Title: aox1 – Aldehyde oxidase 1 in Xenopus tropicalis

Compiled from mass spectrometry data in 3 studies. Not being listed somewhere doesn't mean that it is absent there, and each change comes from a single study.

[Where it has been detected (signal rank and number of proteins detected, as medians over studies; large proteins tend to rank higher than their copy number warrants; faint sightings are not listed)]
- stratum corneum: #100 of 290 (1 study)
- toe tip: #1600 of 2300 (1 study)

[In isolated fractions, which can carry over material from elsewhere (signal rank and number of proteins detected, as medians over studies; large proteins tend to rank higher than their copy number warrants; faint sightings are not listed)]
- skin, stratum corneum: #58 of 1200 (1 study)